## Lipid composition of mildly diseased tricuspid aortic valve tissue from men with fibro-calcific aortic valve disease (1 to 236 of 472)

Tissue came from men undergoing aortic valve replacement for severe aortic stenosis caused by fibro-calcific valve disease. The valves had three leaflets and were dissected on site into regions by severity; this page covers the least affected, mildly diseased regions. Lipids were quantified with class-matched internal standards per milligram of wet tissue by reversed-phase LC-MS in positive ion mode.

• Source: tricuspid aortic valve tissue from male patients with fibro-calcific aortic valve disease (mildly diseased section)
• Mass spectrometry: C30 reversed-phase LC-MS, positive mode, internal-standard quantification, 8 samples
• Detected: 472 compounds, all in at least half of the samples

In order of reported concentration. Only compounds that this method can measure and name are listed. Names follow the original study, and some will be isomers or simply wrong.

| rank | name |
| --- | --- |
| 1 | CE 18:2 |
| 2 | CE 20:4 |
| 3 | CE 18:1 |
| 4 | CE 22:6 |
| 5 | CE 20:5 |
| 6 | TG 52:3 |
| 7 | TG 52:2 |
| 8 | CE 20:3 |
| 9 | SM 34:1;O2 |
| 10 | TG 50:2 |
| 11 | TG 54:3 |
| 12 | CE 16:0 |
| 13 | PC 16:0_18:1 |
| 14 | TG 54:4 |
| 15 | TG 52:4 |
| 16 | SM 42:2;O2 |
| 17 | PC 16:0_18:2 |
| 18 | TG 50:1 |
| 19 | CE 18:3 |
| 20 | PE P-18:0_20:4 |
| 21 | TG 50:3 |
| 22 | TG 54:5 |
| 23 | PC 16:0_20:4 |
| 24 | PS 18:0_18:1 |
| 25 | CE 16:1 |
| 26 | PC 18:0_18:2 |
| 27 | SM 36:1;O2 |
| 28 | SM 42:1;O2 |
| 29 | Cholesterol |
| 30 | SM 40:1;O2 |
| 31 | PC 18:0_20:4 |
| 32 | TG 48:1 |
| 33 | PC 16:0_16:0 |
| 34 | TG 48:2 |
| 35 | CE 22:5 |
| 36 | PE P-16:0_20:4 |
| 37 | SM 42:3;O2 |
| 38 | PI 18:0_20:4 |
| 39 | PC 18:0_18:1 |
| 40 | TG 54:6 |
| 41 | PE 18:0_20:4 |
| 42 | PC 16:0_22:6 |
| 43 | TG 56:7 |
| 44 | TG 56:6 |
| 45 | SM 38:1;O2 |
| 46 | SM 40:2;O2 |
| 47 | PE P-16:0_22:5 |
| 48 | PC 16:0_20:3 |
| 49 | LPC 16:0 |
| 50 | TG 52:5 |
| 51 | TG 56:5 |
| 52 | SM 36:2;O2 |
| 53 | SM 34:0;O2 |
| 54 | CE 22:4 |
| 55 | PC 18:1_18:1 |
| 56 | TG 51:2 |
| 57 | DG 18:0_20:4 |
| 58 | PC 18:1_18:2 |
| 59 | TG 50:4 |
| 60 | TG 46:1 |
| 61 | PC 16:0_16:1 |
| 62 | PE 18:0_18:1 |
| 63 | CE 18:0 |
| 64 | PC 18:1_20:4 |
| 65 | PE P-16:0_22:4 |
| 66 | SM 34:2;O2 |
| 67 | SM 41:1;O2 |
| 68 | TG 48:0 |
| 69 | TG 48:3 |
| 70 | LPC 18:0 |
| 71 | PE P-18:0_22:6 |
| 72 | PE P-16:0_22:6 |
| 73 | PC P-16:0_20:4 |
| 74 | SM 32:1;O2 |
| 75 | CE 24:4 |
| 76 | TG 56:8 |
| 77 | PC 18:0_20:3 |
| 78 | TG 53:3 |
| 79 | SM 41:2;O2 |
| 80 | PE P-16:0_18:1 |
| 81 | DG 36:2 |
| 82 | CE 24:5 |
| 83 | TG 46:2 |
| 84 | TG 58:8 |
| 85 | TG 51:3 |
| 86 | TG 58:7 |
| 87 | PC 16:0_18:0 |
| 88 | PS 18:0_22:4 |
| 89 | TG 54:7 |
| 90 | SM 33:1;O2 |
| 91 | PE P-18:0_22:4 |
| 92 | TG 49:1 |
| 93 | PS 18:0_22:6 |
| 94 | TG 46:0 |
| 95 | DG 36:3 |
| 96 | PC O-16:0_18:1 |
| 97 | SM 35:1;O2 |
| 98 | TG 58:6 |
| 99 | PE P-18:0_18:1 |
| 100 | PS 18:0_20:4 |
| 101 | DG 34:1 |
| 102 | PC 18:0_22:6 |
| 103 | PE 16:0_18:1 |
| 104 | CE 17:1 |
| 105 | DG 34:2 |
| 106 | Cer 18:1;O2/24:1 |
| 107 | PS 18:0_22:5 |
| 108 | TG 49:2 |
| 109 | Hex2Cer 18:1;O2/16:0 |
| 110 | PE P-18:0_22:5 |
| 111 | PE 18:0_18:2 |
| 112 | PC O-16:0_20:4 |
| 113 | TG 52:6 |
| 114 | TG 44:1 |
| 115 | SM 38:2;O2 |
| 116 | TG 58:9 |
| 117 | PS 18:0_20:3 |
| 118 | SM 36:0;O2 |
| 119 | SM 39:1;O2 |
| 120 | Cer 18:1;O2/24:0 |
| 121 | PE 18:0_22:4 |
| 122 | PE 18:1_20:4 |
| 123 | PC P-16:0_16:0 |
| 124 | PC 14:0_16:0 |
| 125 | PC 16:0_20:5 |
| 126 | Hex1Cer 42:1;O2 |
| 127 | Hex1Cer 18:1;O2/16:0 |
| 128 | PC 18:0_20:5 |
| 129 | PC O-16:0_16:0 |
| 130 | SM 43:2;O2 |
| 131 | TG 53:4 |
| 132 | LPC 18:1 |
| 133 | Hex1Cer 18:1;O2/22:0 |
| 134 | PE 18:1_18:1 |
| 135 | DG 38:5 |
| 136 | PC 16:0_22:4 |
| 137 | PE 16:0_20:4 |
| 138 | TG 50:5 |
| 139 | PC P-16:0_18:1 |
| 140 | TG 44:0 |
| 141 | PC 18:0_22:5 |
| 142 | DG 36:4 |
| 143 | PI 18:1_20:4 |
| 144 | PC O-18:0_20:4 |
| 145 | PI 16:0_20:4 |
| 146 | TG 44:2 |
| 147 | TG 48:4 |
| 148 | PC P-18:0_20:4 |
| 149 | TG 46:3 |
| 150 | PC 16:0_19:1 |
| 151 | LPC 18:2 |
| 152 | Hex2Cer 18:1;O2/24:1 |
| 153 | PC 15:0_18:1 |
| 154 | PS 18:1_20:1 |
| 155 | PE P-18:0_18:2 |
| 156 | PE P-18:0_20:5 |
| 157 | PC 18:0_22:4 |
| 158 | PI 18:0_18:1 |
| 159 | Hex2Cer 18:1;O2/24:0 |
| 160 | PE 16:0_18:2 |
| 161 | TG 47:1 |
| 162 | PC P-16:0_18:2 |
| 163 | PC 17:0_20:4 |
| 164 | PI 16:0_18:1 |
| 165 | SM 37:1;O2 |
| 166 | TG 56:9 |
| 167 | PE 18:0_20:3 |
| 168 | DG 36:1 |
| 169 | Cer 18:1;O2/22:0 |
| 170 | TG 53:5 |
| 171 | PS 18:0_18:2 |
| 172 | SM 40:0;O2 |
| 173 | Cer 18:2;O2/24:1 |
| 174 | LPE 18:0 |
| 175 | TG 51:4 |
| 176 | PC 16:0_18:3 |
| 177 | TG 42:1 |
| 178 | PC 15:0_16:0 |
| 179 | DG 38:6 |
| 180 | PC 18:2_20:4 |
| 181 | TG 49:3 |
| 182 | PS 18:1_22:1 |
| 183 | PC 17:0_18:2 |
| 184 | PE 18:1_18:2 |
| 185 | TG 55:5 |
| 186 | SM 43:1;O2 |
| 187 | TG 42:0 |
| 188 | SM 44:2;O2 |
| 189 | SM 34:1;O3 |
| 190 | TG 54:8 |
| 191 | LPE P-18:0 |
| 192 | PE P-16:0_18:2 |
| 193 | Cer 18:1;O/24:1 |
| 194 | PC 18:1_22:6 |
| 195 | SM 38:0;O2 |
| 196 | TG 47:0 |
| 197 | PI 18:1_18:1 |
| 198 | TG 47:2 |
| 199 | PC O-16:0_18:2 |
| 200 | Cer 18:1;O/24:0 |
| 201 | GM3 42:1;O2 |
| 202 | GM3 42:2;O2 |
| 203 | PC 17:1_18:1 |
| 204 | PE 16:0_22:4 |
| 205 | LPE P-16:0 |
| 206 | Cer 34:1;O2 |
| 207 | PE 18:1_22:6 |
| 208 | TG 52:7 |
| 209 | PE P-20:0_20:4 |
| 210 | SM 44:3;O2 |
| 211 | PC 20:2_20:4 |
| 212 | Hex1Cer 41:1;O2 |
| 213 | SM 42:1;O3 |
| 214 | PC O-18:0_16:0 |
| 215 | PS 16:0_18:1 |
| 216 | Cer 18:1;O2/23:0 |
| 217 | Cer 18:1;O/22:0 |
| 218 | PE O-18:0_22:6 |
| 219 | PI 18:0_20:3 |
| 220 | CL 72:8 |
| 221 | Cer 18:1;O2/18:0 |
| 222 | PE 16:0_22:5 |
| 223 | Hex2Cer 18:1;O2/22:0 |
| 224 | TG 55:6 |
| 225 | PG 18:1_18:1 |
| 226 | TG 50:6 |
| 227 | TG 55:4 |
| 228 | PC 15:0_18:0 |
| 229 | PE P-16:0_20:3 |
| 230 | PC 18:0_20:2 |
| 231 | PE 18:0_22:5 |
| 232 | PE P-16:0_22:3 |
| 233 | DG 18:0_22:4 |
| 234 | DG 40:6 |
| 235 | CL 72:7 |
| 236 | PC 16:0_17:0 |

Cholesteryl linoleate (CE 18:2) alone is about two fifths of the measured amount, followed by CE 20:4 and CE 18:1, as expected for tissue loaded with retained LDL-like lipoproteins. Triacylglycerols such as TG 52:3 and TG 52:2 rank above most phospholipids here.